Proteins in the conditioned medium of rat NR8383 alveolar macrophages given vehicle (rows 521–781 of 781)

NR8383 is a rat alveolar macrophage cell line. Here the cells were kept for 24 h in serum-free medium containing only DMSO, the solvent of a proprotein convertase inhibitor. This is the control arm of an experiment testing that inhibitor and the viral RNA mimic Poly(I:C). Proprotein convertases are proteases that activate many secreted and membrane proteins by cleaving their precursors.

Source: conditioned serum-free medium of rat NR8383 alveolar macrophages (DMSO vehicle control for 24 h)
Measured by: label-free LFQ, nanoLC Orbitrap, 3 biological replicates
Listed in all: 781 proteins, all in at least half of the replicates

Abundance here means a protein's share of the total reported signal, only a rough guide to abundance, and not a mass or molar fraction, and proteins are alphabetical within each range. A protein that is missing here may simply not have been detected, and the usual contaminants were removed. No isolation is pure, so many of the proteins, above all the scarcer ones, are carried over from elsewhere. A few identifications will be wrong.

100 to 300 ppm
Abi1, Abl interactor 1: annotated in: cytoplasm and nucleus
Aimp2, Aminoacyl tRNA synthase complex-interacting multifunctional protein 2: annotated in: cytoplasm and cytosol
Apex1, DNA repair nuclease/redox regulator APEX1: annotated in: nucleus and nucleolus
Arpp19, cAMP-regulated phosphoprotein 19: annotated in: cytoplasm
Asah1, Acid ceramidase: annotated in: lysosome and secreted
Aspa, Aspartoacylase: annotated in: cytoplasm and nucleus
Capns1, Calpain small subunit 1: annotated in: cytoplasm and cell membrane
Cd2ap, CD2-associated protein: annotated in: cytoplasm and cytoskeleton
Clip2, CAP-Gly domain-containing linker protein 2: annotated in: cytoplasm and cytoskeleton
Cnbp, CCHC-type zinc finger nucleic acid binding protein: annotated in: nucleus and cytoplasm
Copg1, Coatomer subunit gamma-1: annotated in: cytoplasm and cytosol
Cops4, COP9 signalosome complex subunit 4: annotated in: cytoplasm and nucleus
Crkl, Crk-like protein
Edf1, Endothelial differentiation-related factor 1: annotated in: cytoplasm and nucleus
Elavl1, ELAV-like protein 1: annotated in: cytoplasm and nucleus
Fdps, Farnesyl pyrophosphate synthase: annotated in: cytoplasm
Gabarap/Gabarapl1, Gamma-aminobutyric acid receptor-associated protein: annotated in: cytoplasmic vesicle and autophagosome membrane
Galns, N-acetylgalactosamine-6-sulfatase: annotated in: lysosome
Lpp, Lipoma-preferred partner homolog: annotated in: nucleus and cytoplasm
Macroh2a1, Core histone macro-H2A.1: annotated in: nucleus and chromosome
Mapk1, Mitogen-activated protein kinase 1: annotated in: cytoplasm and cytoskeleton
Nrcam, Neuronal cell adhesion molecule: annotated in: cell membrane and cell projection
Pcyt1a, Choline-phosphate cytidylyltransferase A: annotated in: cytoplasm and cytosol
Picalm, Phosphatidylinositol-binding clathrin assembly protein: annotated in: cell membrane and membrane
Psma1, Proteasome subunit alpha type-1: annotated in: cytoplasm and nucleus
Psma2, Proteasome subunit alpha type-2: annotated in: cytoplasm and nucleus
Purb, Transcriptional regulator protein Pur-beta: annotated in: nucleus
Rap1b/Rap1a, Ras-related protein Rap-1b: annotated in: cell membrane and cytoplasm
Rpl15, Large ribosomal subunit protein eL15: annotated in: cytoplasm
Rpl18, Large ribosomal subunit protein eL18: annotated in: cytoplasm and cytosol
Rpl23a, Large ribosomal subunit protein uL23: annotated in: cytoplasm and nucleus
Rpl27a, Large ribosomal subunit protein uL15: annotated in: cytoplasm
Rpl36, Large ribosomal subunit protein eL36: annotated in: cytoplasm and cytosol
Rps23, Small ribosomal subunit protein uS12: annotated in: cytoplasm and cytosol
Rps27l, Small ribosomal subunit protein eS27-like
Sarnp, SAP domain-containing ribonucleoprotein: annotated in: nucleus
Sec13, Protein SEC13 homolog: annotated in: cytoplasmic vesicle and copii-coated vesicle membrane
Twf1, Twinfilin-1: annotated in: cytoplasm and cytoskeleton
Ybx1, Y-box-binding protein 1: annotated in: cytoplasm and nucleus

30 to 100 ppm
Acadl, Long-chain specific acyl-CoA dehydrogenase, mitochondrial: annotated in: mitochondrion
Acat1, Acetyl-CoA acetyltransferase, mitochondrial: annotated in: mitochondrion
Acat2, Acetyl-CoA acetyltransferase, cytosolic: annotated in: cytoplasm and cytosol
Acy1a, Aminoacylase-1A: annotated in: cytoplasm
Adh5, Alcohol dehydrogenase class-3: annotated in: cytoplasm
Adprh, ADP-ribosylhydrolase ARH1
Agfg1, Arf-GAP domain and FG repeat-containing protein 1: annotated in: nucleus and cytoplasmic vesicle
Ahcyl1, S-adenosylhomocysteine hydrolase-like protein 1: annotated in: endoplasmic reticulum and cytoplasm
Aifm1, Apoptosis-inducing factor 1, mitochondrial: annotated in: mitochondrion and cytoplasm
Aldh16a1, Aldehyde dehydrogenase family 16 member A1
Aldh2, Aldehyde dehydrogenase, mitochondrial: annotated in: mitochondrion
Amdhd2, N-acetylglucosamine-6-phosphate deacetylase
Anxa3, Annexin A3
Ap1m1, AP-1 complex subunit mu-1: annotated in: cytoplasmic vesicle and clathrin-coated vesicle membrane
Ap2a2, AP-2 complex subunit alpha-2: annotated in: cell membrane and membrane
Ap2b1, AP-2 complex subunit beta: annotated in: cell membrane and membrane
Ap2m1, AP-2 complex subunit mu: annotated in: cell membrane and membrane
Aplp2, Amyloid beta precursor like protein 2: annotated in: membrane
Arhgef1, Rho guanine nucleotide exchange factor 1: annotated in: cytoplasm and membrane
Arhgef6, Rho guanine nucleotide exchange factor 6: annotated in: cell projection and lamellipodium
Arl3, ADP-ribosylation factor-like protein 3: annotated in: Golgi and cytoplasm
Arl8b, ADP-ribosylation factor-like protein 8B: annotated in: late endosome membrane and lysosome
Arrb1, Beta-arrestin-1: annotated in: cytoplasm and nucleus
Atg3, Ubiquitin-like-conjugating enzyme ATG3: annotated in: cytoplasm
Atg7, Ubiquitin-like modifier-activating enzyme ATG7: annotated in: cytoplasm and preautophagosomal structure
Atp6ap2, Renin receptor: annotated in: endoplasmic reticulum and lysosome
Bid, BH3-interacting domain death agonist: annotated in: cytoplasm and mitochondrion
Bin1, Myc box-dependent-interacting protein 1: annotated in: nucleus and cytoplasm
Bpnt1, 3'(2'),5'-bisphosphate nucleotidase 1
Brox, BRO1 domain-containing protein BROX: annotated in: nucleus
Cacybp, Calcyclin-binding protein: annotated in: nucleus and cytoplasm
Camk1, Calcium/calmodulin-dependent protein kinase type 1: annotated in: cytoplasm and nucleus
Camk2d, Calcium/calmodulin-dependent protein kinase type II subunit delta: annotated in: cell membrane and sarcolemma
Capn1, Calpain-1 catalytic subunit: annotated in: cytoplasm and cell membrane
Ccdc22, Coiled-coil domain-containing protein 22: annotated in: endosome and cytoplasm
Ccdc80, Coiled-coil domain-containing protein 80: annotated in: secreted and extracellular space
Ccl4, C-C motif chemokine 4: annotated in: secreted
Clstn1, Calsyntenin-1: annotated in: postsynaptic cell membrane and endoplasmic reticulum
Cops2, COP9 signalosome complex subunit 2: annotated in: cytoplasm and nucleus
Cops3, COP9 signalosome complex subunit 3: annotated in: cytoplasm and nucleus
Cp, Ceruloplasmin: annotated in: secreted
Cxcl10, C-X-C motif chemokine 10: annotated in: secreted
Czib, CXXC motif containing zinc binding protein
Dcn, Decorin: annotated in: secreted and extracellular space
Dctn1, Dynactin subunit 1: annotated in: cytoplasm and cytoskeleton
Ddb1, DNA damage-binding protein 1: annotated in: cytoplasm and nucleus
Ddx39a, ATP-dependent RNA helicase DDX39A: annotated in: nucleus and cytoplasm
Dhfr, Dihydrofolate reductase: annotated in: mitochondrion and cytoplasm
Dnaja1, DnaJ homolog subfamily A member 1: annotated in: membrane and cytoplasm
Dnase2, Deoxyribonuclease-2-alpha: annotated in: lysosome
Dok3, Docking protein 3: annotated in: cytoplasm and cell membrane
Dpy30, Protein dpy-30 homolog: annotated in: nucleus and Golgi
Dync1i2, Cytoplasmic dynein 1 intermediate chain 2: annotated in: cytoplasm and cytoskeleton
Dynll1, Dynein light chain 1, cytoplasmic: annotated in: cytoplasm and cytoskeleton
Dynlrb1, Dynein light chain roadblock-type 1: annotated in: cytoplasm and cytoskeleton
Echs1, Enoyl-CoA hydratase, mitochondrial: annotated in: mitochondrion
Eif1a, Eukaryotic translation initiation factor 1A: annotated in: cytoplasm
Eif4e, Eukaryotic translation initiation factor 4E: annotated in: cytoplasm and p-body
Eif4h, Eukaryotic translation initiation factor 4H: annotated in: cytoplasm and perinuclear region
Elob, Elongin-B: annotated in: nucleus
Ephx2, Bifunctional epoxide hydrolase 2: annotated in: cytoplasm and peroxisome
Ero1a, ERO1-like protein alpha: annotated in: endoplasmic reticulum and Golgi
Esd, S-formylglutathione hydrolase: annotated in: cytoplasm and cytoplasmic vesicle
Fah, Fumarylacetoacetase
Fcgr2, Low affinity immunoglobulin gamma Fc region receptor II: annotated in: cell membrane
Ftl1/Ripor2, Ferritin light chain 1: annotated in: cytoplasmic vesicle and autophagosome
Gfpt1, Glutamine--fructose-6-phosphate aminotransferase [isomerizing] 1
Ggh, Gamma-glutamyl hydrolase: annotated in: secreted and extracellular space
Gipc1, PDZ domain-containing protein GIPC1: annotated in: cytoplasm and membrane
Glo1, Lactoylglutathione lyase
Glrx, Glutaredoxin-1: annotated in: cytoplasm
Gnb1, Guanine nucleotide-binding protein G(I)/G(S)/G(T) subunit beta-1
Gnb2/Gnb4, Guanine nucleotide-binding protein G(I)/G(S)/G(T) subunit beta-2: annotated in: cytoplasm and perinuclear region
Gyg1, Glycogenin-1: annotated in: cytoplasm and nucleus
H1-5, Histone H1.5: annotated in: nucleus and chromosome
Hadh, Hydroxyacyl-coenzyme A dehydrogenase, mitochondrial: annotated in: mitochondrion
Hgs, Hepatocyte growth factor-regulated tyrosine kinase substrate: annotated in: cytoplasm and early endosome membrane
Hnrnpu, Heterogeneous nuclear ribonucleoprotein U: annotated in: nucleus and chromosome
Ide, Insulin-degrading enzyme: annotated in: cytoplasm and cytosol
Idh2, Isocitrate dehydrogenase [NADP], mitochondrial: annotated in: mitochondrion
Idi1, Isopentenyl-diphosphate Delta-isomerase 1: annotated in: peroxisome
Igf1, Insulin-like growth factor 1: annotated in: secreted
Igf2, Insulin-like growth factor 2: annotated in: secreted
Ilf3, Interleukin enhancer-binding factor 3: annotated in: nucleus and nucleolus
Ilk, Scaffold protein ILK: annotated in: cell junction and focal adhesion
Impa1, Inositol monophosphatase 1: annotated in: cytoplasm
Inpp5d, Phosphatidylinositol 3,4,5-trisphosphate 5-phosphatase 1: annotated in: cytoplasm and cell membrane
Kidins220, Kinase D-interacting substrate of 220 kDa: annotated in: membrane and late endosome
Klc1, Kinesin light chain 1: annotated in: cell projection and growth cone
Lactb2, Endoribonuclease LACTB2: annotated in: mitochondrion
Lamp2, Lysosome-associated membrane glycoprotein 2: annotated in: lysosome and endosome membrane
Lamtor3, Ragulator complex protein LAMTOR3: annotated in: late endosome membrane
Lcn2, Neutrophil gelatinase-associated lipocalin: annotated in: secreted and cytoplasmic granule lumen
Ldlr, Low-density lipoprotein receptor: annotated in: cell membrane and membrane
Lipa, Lysosomal acid lipase/cholesteryl ester hydrolase: annotated in: lysosome
Lmnb1, Lamin-B1: annotated in: nucleus
Lrrc59, Leucine-rich repeat-containing protein 59: annotated in: microsome membrane and endoplasmic reticulum
Lypla1, Acyl-protein thioesterase 1: annotated in: cytoplasm and cell membrane
Macf1, Microtubule-actin cross-linking factor 1: annotated in: cytoplasm and cytoskeleton
Map1s, Microtubule-associated protein 1S: annotated in: nucleus and cytoplasm
Mapk14, Mitogen-activated protein kinase 14: annotated in: cytoplasm and nucleus
Marcks, Myristoylated alanine-rich C-kinase substrate: annotated in: cell membrane and cytoplasm
Mat2b, Methionine adenosyltransferase 2 subunit beta
Mfge8, Lactadherin: annotated in: membrane and secreted
Minpp1, Multiple inositol polyphosphate phosphatase 1: annotated in: endoplasmic reticulum and secreted
Mthfd1, C-1-tetrahydrofolate synthase, cytoplasmic: annotated in: cytoplasm
Myo1e, Unconventional myosin-Ie: annotated in: cytoplasm and cytoskeleton
Nap1l4, Nucleosome assembly protein 1-like 4: annotated in: nucleus and cytoplasm
Nasp, Nuclear autoantigenic sperm protein: annotated in: cytoplasm and nucleus
Naxe, NAD(P)H-hydrate epimerase: annotated in: mitochondrion and secreted
Nln, Neurolysin, mitochondrial: annotated in: mitochondrion and cytoplasm
Nrdc, Nardilysin: annotated in: mitochondrion and cell projection
Nsf, Vesicle-fusing ATPase: annotated in: cytoplasm
Nudt21, Cleavage and polyadenylation specificity factor subunit 5: annotated in: nucleus and cytoplasm
Nudt5, ADP-sugar pyrophosphatase: annotated in: nucleus
Nudt9, ADP-ribose pyrophosphatase, mitochondrial: annotated in: mitochondrion
Ocm, Oncomodulin
Oga, Protein O-GlcNAcase: annotated in: nucleus and cytoplasm
Ola1, Obg-like ATPase 1: annotated in: cytoplasm and nucleus
Optn, Optineurin: annotated in: cytoplasm and perinuclear region
P4ha1, Prolyl 4-hydroxylase subunit alpha-1: annotated in: endoplasmic reticulum
Pdap1, 28 kDa heat- and acid-stable phosphoprotein
Pdlim4, PDZ and LIM domain protein 4: annotated in: cytoplasm and cytoskeleton
Pgp, Glycerol-3-phosphate phosphatase
Pgpep1, Pyroglutamyl-peptidase 1: annotated in: cytoplasm
Phgdh, D-3-phosphoglycerate dehydrogenase
Phyhd1, Phytanoyl-CoA dioxygenase domain-containing protein 1
Pip4k2a, Phosphatidylinositol 5-phosphate 4-kinase type-2 alpha: annotated in: cell membrane and nucleus
Pir, Pirin: annotated in: nucleus and cytoplasm
Pitpnb, Phosphatidylinositol transfer protein beta isoform: annotated in: Golgi and endoplasmic reticulum
Plaa, Phospholipase A-2-activating protein: annotated in: nucleus and cytoplasm
Plcb2, 1-phosphatidylinositol 4,5-bisphosphate phosphodiesterase beta-2
Plcb3, 1-phosphatidylinositol 4,5-bisphosphate phosphodiesterase beta-3: annotated in: cytoplasm and membrane
Plcd1, 1-phosphatidylinositol 4,5-bisphosphate phosphodiesterase delta-1
Ppif, Peptidyl-prolyl cis-trans isomerase F, mitochondrial: annotated in: mitochondrion
Ppp1r7, Protein phosphatase 1 regulatory subunit 7: annotated in: nucleus
Prep, Prolyl endopeptidase: annotated in: cytoplasm
Prkar2b, cAMP-dependent protein kinase type II-beta regulatory subunit: annotated in: cytoplasm and cell membrane
Prpf19, Pre-mRNA-processing factor 19: annotated in: nucleus and nucleoplasm
Psma4, Proteasome subunit alpha type-4: annotated in: cytoplasm and nucleus
Psmb1, Proteasome subunit beta type-1: annotated in: cytoplasm and nucleus
Psmb6, Proteasome subunit beta type-6: annotated in: cytoplasm and nucleus
Psmd13, 26S proteasome non-ATPase regulatory subunit 13
Psmd9, 26S proteasome non-ATPase regulatory subunit 9
Ptpn23, Tyrosine-protein phosphatase non-receptor type 23: annotated in: nucleus and cytoplasm
Pycr3, Pyrroline-5-carboxylate reductase 3: annotated in: cytoplasm
Pygb, Glycogen phosphorylase, brain form
Rab14, Ras-related protein Rab-14: annotated in: recycling endosome and early endosome membrane
Rab1b, Ras-related protein Rab-1B: annotated in: cytoplasm and membrane
Rab2a, Ras-related protein Rab-2A: annotated in: endoplasmic reticulum and melanosome
Rbbp7, Histone-binding protein RBBP7: annotated in: nucleus
Rbm3, RNA-binding protein 3: annotated in: nucleus and cytoplasm
Rbm8a, RNA-binding protein 8A: annotated in: nucleus and cytoplasm
Rbp2, Retinol-binding protein 2: annotated in: cytoplasm
Rnf114, E3 ubiquitin-protein ligase RNF114: annotated in: cytoplasm and nucleus
Rpl18a, Large ribosomal subunit protein eL20: annotated in: cytoplasm
Rpl19, Large ribosomal subunit protein eL19: annotated in: cytoplasm
Rpl32, Large ribosomal subunit protein eL32: annotated in: cytoplasm
Rpl9, Large ribosomal subunit protein uL6: annotated in: cytoplasm
Rps15, Small ribosomal subunit protein uS19: annotated in: cytoplasm
Rtcb, RNA-splicing ligase RtcB homolog: annotated in: nucleus and cytoplasm
Ruvbl1, RuvB-like 1: annotated in: nucleus and nucleoplasm
Sae1, SUMO-activating enzyme subunit 1: annotated in: nucleus
Scp2, Sterol carrier protein 2: annotated in: peroxisome and cytoplasm
Sdf4, 45 kDa calcium-binding protein: annotated in: Golgi
Sec31a, Protein transport protein Sec31A: annotated in: cytoplasm and cytoplasmic vesicle
Septin8, Septin-8: annotated in: cytoplasm and cytoskeleton
Snap29, Synaptosomal-associated protein 29: annotated in: cytoplasm and Golgi
Snrpn/Snrpb, Small nuclear ribonucleoprotein-associated protein N: annotated in: nucleus
Spr, Sepiapterin reductase: annotated in: cytoplasm
Sptan1, Spectrin alpha chain, non-erythrocytic 1: annotated in: cytoplasm and cytoskeleton
Ssb, Lupus La protein homolog: annotated in: nucleus
Stk10, Serine/threonine-protein kinase 10: annotated in: cell membrane
Stk24, Serine/threonine-protein kinase 24: annotated in: cytoplasm and nucleus
Stxbp2, Syntaxin-binding protein 2
Taok3, Serine/threonine-protein kinase TAO3: annotated in: cytoplasm and cell membrane
Thbs4, Thrombospondin-4: annotated in: endoplasmic reticulum and sarcoplasmic reticulum
Thop1, Thimet oligopeptidase: annotated in: cytoplasm
Timm13, Mitochondrial import inner membrane translocase subunit Tim13: annotated in: mitochondrion
Tpmt, Thiopurine S-methyltransferase: annotated in: cytoplasm
Trappc3, Trafficking protein particle complex subunit 3: annotated in: Golgi and endoplasmic reticulum
Tuba4a, Tubulin alpha-4A chain: annotated in: cytoplasm and cytoskeleton
Ube2d2/Ube2d3/Ube2d2b/…, Ubiquitin-conjugating enzyme E2 D2
Ube2i, SUMO-conjugating enzyme UBC9: annotated in: nucleus and cytoplasm
Ube2z, Ubiquitin-conjugating enzyme E2 Z: annotated in: cytoplasm and nucleus
Ubr4, E3 ubiquitin-protein ligase UBR4: annotated in: cytoplasm and cytoskeleton
Ubxn1, UBX domain-containing protein 1: annotated in: cytoplasm
Vac14, Protein VAC14 homolog: annotated in: endosome membrane and microsome membrane
Vps25, Vacuolar protein-sorting-associated protein 25: annotated in: cytoplasm and endosome membrane
Vps4a, Vacuolar protein sorting-associated protein 4A: annotated in: late endosome membrane and midbody
Washc1, WASH complex subunit 1: annotated in: early endosome membrane and recycling endosome membrane
Wbp2, WW domain-binding protein 2: annotated in: cytoplasm and nucleus
Xdh, Xanthine dehydrogenase/oxidase: annotated in: peroxisome and cytoplasm
Xpo1, Exportin-1: annotated in: cytoplasm and nucleus

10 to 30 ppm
Aarsd1, Alanyl-tRNA editing protein Aarsd1: annotated in: cytoplasm
Aldh1l1, Cytosolic 10-formyltetrahydrofolate dehydrogenase: annotated in: cytoplasm and cytosol
Aldh7a1, Alpha-aminoadipic semialdehyde dehydrogenase: annotated in: cytoplasm and cytosol
Anp32e, Acidic leucine-rich nuclear phosphoprotein 32 family member E: annotated in: cytoplasm and nucleus
Atxn10, Ataxin-10: annotated in: cytoplasm and perinuclear region
Dnaja2, DnaJ homolog subfamily A member 2: annotated in: membrane
Erap1, Endoplasmic reticulum aminopeptidase 1: annotated in: endoplasmic reticulum
Esyt1, Extended synaptotagmin-1: annotated in: endoplasmic reticulum and cell membrane
Fcn1, Ficolin-1: annotated in: secreted and cell membrane
Fen1, Flap endonuclease 1: annotated in: nucleus and nucleolus
Gmps, GMP synthase [glutamine-hydrolyzing]: annotated in: cytoplasm and cytosol
Inhba, Inhibin beta A chain: annotated in: secreted
Mpi, Mannose-6-phosphate isomerase: annotated in: cytoplasm
Pcsk1, Neuroendocrine convertase 1: annotated in: cytoplasmic vesicle and secretory vesicle
Pcyox1, Prenylcysteine oxidase 1: annotated in: lysosome
Ppme1, Protein phosphatase methylesterase 1
Ppp3ca, Protein phosphatase 3 catalytic subunit alpha: annotated in: cytoplasm and cell membrane
Prkar2a, cAMP-dependent protein kinase type II-alpha regulatory subunit: annotated in: cytoplasm and cell membrane
Rab5a, Ras-related protein Rab-5A: annotated in: cell membrane and early endosome membrane
Rpl37a, Large ribosomal subunit protein eL43: annotated in: cytoplasm
Sar1b, Small COPII coat GTPase SAR1B: annotated in: endoplasmic reticulum and Golgi
Sbds, Ribosome maturation protein SBDS: annotated in: cytoplasm and nucleus
Scfd1, Sec1 family domain-containing protein 1: annotated in: cytoplasm and endoplasmic reticulum
Serping1, Plasma protease C1 inhibitor: annotated in: secreted
Srgap2, SLIT-ROBO Rho GTPase-activating protein 2: annotated in: cell membrane and cell projection
Tkfc, Triokinase/FMN cyclase
Tsnax, Translin-associated protein X: annotated in: cytoplasm and perinuclear region
Usp15, Ubiquitin carboxyl-terminal hydrolase 15: annotated in: cytoplasm and nucleus